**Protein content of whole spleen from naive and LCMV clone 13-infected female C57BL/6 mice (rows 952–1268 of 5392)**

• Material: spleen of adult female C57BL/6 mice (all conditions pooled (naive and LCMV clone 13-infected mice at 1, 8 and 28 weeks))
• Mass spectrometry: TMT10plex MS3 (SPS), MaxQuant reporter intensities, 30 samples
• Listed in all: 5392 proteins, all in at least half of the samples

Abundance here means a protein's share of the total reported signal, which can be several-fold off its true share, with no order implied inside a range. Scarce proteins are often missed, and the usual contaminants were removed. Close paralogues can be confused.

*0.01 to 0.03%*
Gene	Description
Acadm	Medium-chain specific acyl-CoA dehydrogenase, mitochondrial
Acads	Short-chain specific acyl-CoA dehydrogenase, mitochondrial
Acot9/Acot10	Acyl-coenzyme A thioesterase 9, mitochondrial
Add3	Gamma-adducin
Adss1	Adenylosuccinate synthetase isozyme 1
Adss2	Adenylosuccinate synthetase isozyme 2
Ago2	Protein argonaute-2
Ahcyl1	S-adenosylhomocysteine hydrolase-like protein 1
Ahsa1	Activator of 90 kDa heat shock protein ATPase homolog 1
Ahsg	Alpha-2-HS-glycoprotein
Aif1	Allograft inflammatory factor 1
Ak2	Adenylate kinase 2, mitochondrial
Akr1b7	Aldo-keto reductase family 1 member B7
Aldh18a1	Delta-1-pyrroline-5-carboxylate synthase
Aldh3a2	Aldehyde dehydrogenase family 3 member A2
Aldh6a1	Methylmalonate-semialdehyde/malonate-semialdehyde dehydrogenase [acylating], mitochondrial
Alox12	Polyunsaturated fatty acid lipoxygenase ALOX12
Ankfy1	Rabankyrin-5
Anpep	Aminopeptidase N
Anxa7	Annexin A7
Apoa4	Apolipoprotein A-IV
Arf6	ADP-ribosylation factor 6
Arhgef6	Rho guanine nucleotide exchange factor 6
Asrgl1	Isoaspartyl peptidase/L-asparaginase
Atox1	Copper transport protein ATOX1
Atp2b1	Plasma membrane calcium-transporting ATPase 1
Atp5mg	ATP synthase F(0) complex subunit g, mitochondrial
Atp6v0d1	V-type proton ATPase subunit d 1
Atp6v1b2	V-type proton ATPase subunit B, brain isoform
Atp6v1c1	V-type proton ATPase subunit C 1
Atp6v1e1	V-type proton ATPase subunit E 1
Atp6v1h	V-type proton ATPase subunit H
B2m	Beta-2-microglobulin
Bank1	B-cell scaffold protein with ankyrin repeats
Bclaf1	Bcl-2-associated transcription factor 1
Bpnt1	3'(2'),5'-bisphosphate nucleotidase 1
Btk	Tyrosine-protein kinase BTK
Cab39	Calcium-binding protein 39
Capns1	Calpain small subunit 1
Caprin1	Caprin-1
Cbr1	Carbonyl reductase [NADPH] 1
Cbx5	Chromobox protein homolog 5
Cd82	CD82 antigen
Cdc5l	Cell division cycle 5-like protein
Cfh	Complement factor H
Chchd3	MICOS complex subunit Mic19
Chmp4b	Charged multivesicular body protein 4b
Chordc1	Cysteine and histidine-rich domain-containing protein 1
Ckap5	Cytoskeleton-associated protein 5
Clca3a1	Calcium-activated chloride channel regulator 3A-1
Clint1	Clathrin interactor 1
Clip1	CAP-Gly domain-containing linker protein 1
Clta	Clathrin light chain A
Clu	Clusterin
Cmpk2	UMP-CMP kinase 2, mitochondrial
Cnot1	CCR4-NOT transcription complex subunit 1
Cops2	COP9 signalosome complex subunit 2
Cops4	COP9 signalosome complex subunit 4
Cox4i1	Cytochrome c oxidase subunit 4 isoform 1, mitochondrial
Cox5a	Cytochrome c oxidase subunit 5A, mitochondrial
Cpne3	Copine-3
Cpt1a	Carnitine O-palmitoyltransferase 1, liver isoform
Crip2	Cysteine-rich protein 2
Csde1	Cold shock domain-containing protein E1
Cttn	Src substrate cortactin
Cul3	Cullin-3
Cyb5a	Cytochrome b5
Cybb	NADPH oxidase 2
Dbi	Acyl-CoA-binding protein
Dcn	Decorin
Ddx19a	ATP-dependent RNA helicase DDX19A
Dis3	Exosome complex exonuclease RRP44
Dlat	Dihydrolipoyllysine-residue acetyltransferase component of pyruvate dehydrogenase complex, mitochondrial
Dlst	Dihydrolipoyllysine-residue succinyltransferase component of 2-oxoglutarate dehydrogenase complex, mitochondrial
Dnajc7	DnaJ homolog subfamily C member 7
Dnpep	Aspartyl aminopeptidase
Dync1i2	Cytoplasmic dynein 1 intermediate chain 2
Dync1li1	Cytoplasmic dynein 1 light intermediate chain 1
Echs1	Enoyl-CoA hydratase, mitochondrial
Eefsec	Selenocysteine-specific elongation factor
Ehd2	EH domain-containing protein 2
Eif2a	Eukaryotic translation initiation factor 2A
Eif3e	Eukaryotic translation initiation factor 3 subunit E
Eif4a2	Eukaryotic initiation factor 4A-II
Eif4g2	Eukaryotic translation initiation factor 4 gamma 2
Elavl1	ELAV-like protein 1
Eloc	Elongin-C
Eps15	Epidermal growth factor receptor substrate 15
Epx	Eosinophil peroxidase
Erh	Enhancer of rudimentary homolog
Erlin2	Erlin-2
Evl	Ena/VASP-like protein
F13a1	Coagulation factor XIII A chain
Fabp4	Fatty acid-binding protein, adipocyte
Fabp5	Fatty acid-binding protein 5
FAM120A	Constitutive coactivator of PPAR-gamma-like protein 1
Farsa	Phenylalanine--tRNA ligase alpha subunit
Fbn1	Fibrillin-1
Fen1	Flap endonuclease 1
Fkbp3	Peptidyl-prolyl cis-trans isomerase FKBP3
Fkbp5	Peptidyl-prolyl cis-trans isomerase FKBP5
Fxr1	RNA-binding protein FXR1
G3bp1	Ras GTPase-activating protein-binding protein 1
Gbp3	Guanylate-binding protein 3
Gimap8	GTPase IMAP family member 8
Glg1	Golgi apparatus protein 1
Glyr1	Cytokine-like nuclear factor N-PAC
Gmfg	Glia maturation factor gamma
Gna13	Guanine nucleotide-binding protein subunit alpha-13
Gnas	Guanine nucleotide-binding protein G(s) subunit alpha isoforms short
Gnpda1	Glucosamine-6-phosphate deaminase 1
Got1	Aspartate aminotransferase, cytoplasmic
Grk2	Beta-adrenergic receptor kinase 1
Gstt1	Glutathione S-transferase theta-1
Gtf2f2	General transcription factor IIF subunit 2
Gtpbp4	GTP-binding protein 4
Gusb	Beta-glucuronidase
Hagh	Hydroxyacylglutathione hydrolase, mitochondrial
Hck	Tyrosine-protein kinase HCK
Hebp1	Heme-binding protein 1
Hip1r	Huntingtin-interacting protein 1-related protein
Hmbs	Porphobilinogen deaminase
Hmgcs2	Hydroxymethylglutaryl-CoA synthase, mitochondrial
Hmox2	Heme oxygenase 2
Hsd11b1	11-beta-hydroxysteroid dehydrogenase 1
Hsd17b10	3-hydroxyacyl-CoA dehydrogenase type-2
Hsd17b4	Peroxisomal multifunctional enzyme type 2
Hspa1a	Heat shock 70 kDa protein 1A
Hspa4l	Heat shock 70 kDa protein 4L
Icam1	Intercellular adhesion molecule 1
Ide	Insulin-degrading enzyme
Iigp1	Interferon-inducible GTPase 1
Ipo7	Importin-7
Irgm1	Immunity-related GTPase family M protein 1
Isyna1	Inositol-3-phosphate synthase 1
Itga2b	Integrin alpha-IIb
Itgad	Integrin alpha-D
Ivd	Isovaleryl-CoA dehydrogenase, mitochondrial
Khdrbs1	KH domain-containing, RNA-binding, signal transduction-associated protein 1
Lamp1	Lysosome-associated membrane glycoprotein 1
Ldhb	L-lactate dehydrogenase B chain
Letm1	Mitochondrial proton/calcium exchanger protein
Lima1	LIM domain and actin-binding protein 1
Lnpep	Leucyl-cystinyl aminopeptidase
Lrrc47	Leucine-rich repeat-containing protein 47
Lyz2/Lyz1	Lysozyme C-2
M6pr	Cation-dependent mannose-6-phosphate receptor
Magoh/Magohb	Protein mago nashi homolog
Map2k1	Dual specificity mitogen-activated protein kinase kinase 1
Mapk14	Mitogen-activated protein kinase 14
Mapkapk2	MAP kinase-activated protein kinase 2
Marcks	Myristoylated alanine-rich C-kinase substrate
Mcm2	DNA replication licensing factor MCM2
Mcm3	DNA replication licensing factor MCM3
Mcm5	DNA replication licensing factor MCM5
Mcm7	DNA replication licensing factor MCM7
Mical1	[F-actin]-monooxygenase MICAL1
Mmrn1	Multimerin-1
Mogs	Mannosyl-oligosaccharide glucosidase
Mpeg1	Macrophage-expressed gene 1 protein
Mpo	Myeloperoxidase
Mrc1	Macrophage mannose receptor 1
Mta2	Metastasis-associated protein MTA2
Mtarc2	Mitochondrial amidoxime reducing component 2
Mtpn	Myotrophin
Naa15	N-alpha-acetyltransferase 15, NatA auxiliary subunit
Napg	Gamma-soluble NSF attachment protein
Nasp	Nuclear autoantigenic sperm protein
Ncf1	Neutrophil cytosol factor 1
Ndufa10	NADH dehydrogenase [ubiquinone] 1 alpha subcomplex subunit 10, mitochondrial
Ndufa9	NADH dehydrogenase [ubiquinone] 1 alpha subcomplex subunit 9, mitochondrial
Ndufs7	NADH dehydrogenase [ubiquinone] iron-sulfur protein 7, mitochondrial
Nedd4	E3 ubiquitin-protein ligase NEDD4
Nfkb1	Nuclear factor NF-kappa-B p105 subunit
Nit2	Omega-amidase NIT2
Nmral1	NmrA-like family domain-containing protein 1
Nmt1	Glycylpeptide N-tetradecanoyltransferase 1
Nolc1	Nucleolar and coiled-body phosphoprotein 1
Nrdc	Nardilysin
Oat	Ornithine aminotransferase, mitochondrial
Pacsin2	Protein kinase C and casein kinase substrate in neurons protein 2
Paics	Bifunctional phosphoribosylaminoimidazole carboxylase/phosphoribosylaminoimidazole succinocarboxamide synthetase
Palld	Palladin
Pals2	Protein PALS2
Parva	Alpha-parvin
Pcca	Propionyl-CoA carboxylase alpha chain, mitochondrial
Pccb	Propionyl-CoA carboxylase beta chain, mitochondrial
Pcmt1	Protein-L-isoaspartate(D-aspartate) O-methyltransferase
Pdcd11	Protein RRP5 homolog
Pdcd4	Programmed cell death protein 4
Pdha1	Pyruvate dehydrogenase E1 component subunit alpha, somatic form, mitochondrial
Pdia2	Protein disulfide-isomerase A2
Pdlim2	PDZ and LIM domain protein 2
Pdlim5	PDZ and LIM domain protein 5
Pf4	Platelet factor 4
Pfkl	ATP-dependent 6-phosphofructokinase, liver type
Phpt1	14 kDa phosphohistidine phosphatase
Pik3r1	Phosphatidylinositol 3-kinase regulatory subunit alpha
Pld4	5'-3' exonuclease PLD4
Plek	Pleckstrin
Plg	Plasminogen
Plpbp	Pyridoxal phosphate homeostasis protein
Pmm2	Phosphomannomutase 2
Pnkp	Bifunctional polynucleotide phosphatase/kinase
Polr2b	DNA-directed RNA polymerase II subunit RPB2
Ppp2r2a	Serine/threonine-protein phosphatase 2A 55 kDa regulatory subunit B alpha isoform
Ppp3ca	Protein phosphatase 3 catalytic subunit alpha
Preb	Guanine nucleotide-exchange factor SEC12
Prelp	Prolargin
Prkaa1	5'-AMP-activated protein kinase catalytic subunit alpha-1
Prkacb	cAMP-dependent protein kinase catalytic subunit beta
Prkag1	5'-AMP-activated protein kinase subunit gamma-1
Prpf40a	Pre-mRNA-processing factor 40 homolog A
Prpf6	Pre-mRNA-processing factor 6
Prps1	Ribose-phosphate pyrophosphokinase 1
Psmb10	Proteasome subunit beta type-10
Psmb4	Proteasome subunit beta type-4
Psmb7	Proteasome subunit beta type-7
Psmd14	26S proteasome non-ATPase regulatory subunit 14
Psmd5	26S proteasome non-ATPase regulatory subunit 5
Psmd7	26S proteasome non-ATPase regulatory subunit 7
Psme3	Proteasome activator complex subunit 3
Pspc1	Paraspeckle component 1
Pura	Transcriptional activator protein Pur-alpha
Pycard	Apoptosis-associated speck-like protein containing a CARD
Q9D937	Uncharacterized protein C11orf98 homolog
Qdpr	Dihydropteridine reductase
Rab18	Ras-related protein Rab-18
Rab32	Ras-related protein Rab-32
Rab35	Ras-related protein Rab-35
Rab5c	Ras-related protein Rab-5C
Rad23b	UV excision repair protein RAD23 homolog B
Rai14	Ankycorbin
Rangap1	Ran GTPase-activating protein 1
Rasa3	Ras GTPase-activating protein 3
Rbbp4	Histone-binding protein RBBP4
Rbmxl1	RNA binding motif protein, X-linked-like-1
Reep5	Receptor expression-enhancing protein 5
Rnmt	mRNA cap guanine-N(7) methyltransferase
Rock2	Rho-associated protein kinase 2
Rpl14	Large ribosomal subunit protein eL14
Rpl24	Large ribosomal subunit protein eL24
Rpl30	Large ribosomal subunit protein eL30
Rpl35a	Large ribosomal subunit protein eL33
Rps21	Small ribosomal subunit protein eS21
Rps25	Small ribosomal subunit protein eS25
Rps26	Small ribosomal subunit protein eS26
Rps27	Small ribosomal subunit protein eS27
Rps6ka1	Ribosomal protein S6 kinase alpha-1
Rsl1d1	Ribosomal L1 domain-containing protein 1
Rtn4	Reticulon-4
RTRAF	RNA transcription, translation and transport factor protein
S100a11	Protein S100-A11
Sap18	Histone deacetylase complex subunit SAP18
Sart1	U4/U6.U5 tri-snRNP-associated protein 1
Sart3	Spliceosome associated factor 3, U4/U6 recycling protein
Scarb2	Lysosome membrane protein 2
Scpep1	Retinoid-inducible serine carboxypeptidase
Sec23b	Protein transport protein Sec23B
Sec61a1	Protein transport protein Sec61 subunit alpha isoform 1
Septin1	Septin-1
Septin11	Septin-11
Serpina3m	Serine protease inhibitor A3M
Serpine2	Glia-derived nexin
Sfxn1	Sideroflexin-1
Sh3bgrl	Adapter Sh3bgrl
Sh3bp1	SH3 domain-binding protein 1
Skap2	Src kinase-associated phosphoprotein 2
Skp1	S-phase kinase-associated protein 1
Slc25a24	Mitochondrial adenyl nucleotide antiporter SLC25A24
Sltm	SAFB-like transcription modulator
Smc2	Structural maintenance of chromosomes protein 2
Snrpb2	U2 small nuclear ribonucleoprotein B''
Snw1	SNW domain-containing protein 1
Snx1	Sorting nexin-1
Snx3	Sorting nexin-3
Snx9	Sorting nexin-9
Spcs1	Signal peptidase complex subunit 1
Spr	Sepiapterin reductase
Sri	Sorcin
Srp54	Signal recognition particle subunit SRP54
Srrm1	Serine/arginine repetitive matrix protein 1
Srsf2	Serine/arginine-rich splicing factor 2
Stab2	Stabilin-2
Stag2	Cohesin subunit SA-2
Stom	Stomatin
Suclg2	Succinate--CoA ligase [GDP-forming] subunit beta, mitochondrial
Tecr	Very-long-chain enoyl-CoA reductase
Thop1	Thimet oligopeptidase
Timm44	Mitochondrial import inner membrane translocase subunit TIM44
Tiprl	TIP41-like protein
Tmed9	Transmembrane emp24 domain-containing protein 9
Tns3	Tensin-3
Tomm70	Mitochondrial import receptor subunit TOM70
Top2a	DNA topoisomerase 2-alpha
Trnt1	CCA tRNA nucleotidyltransferase 1, mitochondrial
Tubb1	Tubulin beta-1 chain
Txnrd1	Thioredoxin reductase 1, cytoplasmic
U2af2	Splicing factor U2AF 65 kDa subunit
Uap1l1	UDP-N-acetylhexosamine pyrophosphorylase-like protein 1
Uba6	Ubiquitin-like modifier-activating enzyme 6
Ube2i	SUMO-conjugating enzyme UBC9
Ube2v2	Ubiquitin-conjugating enzyme E2 variant 2
Ublcp1	Ubiquitin-like domain-containing CTD phosphatase 1
Ubr4	E3 ubiquitin-protein ligase UBR4
Uchl5	Ubiquitin carboxyl-terminal hydrolase isozyme L5
Uqcrb	Cytochrome b-c1 complex subunit 7
Usp39	Ubiquitin carboxyl-terminal hydrolase 39
Vapb	Vesicle-associated membrane protein-associated protein B
Vps26a	Vacuolar protein sorting-associated protein 26A
Vps4b	Vacuolar protein sorting-associated protein 4B
Wasf2	Actin-binding protein WASF2
Washc2	WASH complex subunit 2
Xpnpep1	Xaa-Pro aminopeptidase 1
Ykt6	Synaptobrevin homolog YKT6
Zmpste24	CAAX prenyl protease 1 homolog
Zyx	Zyxin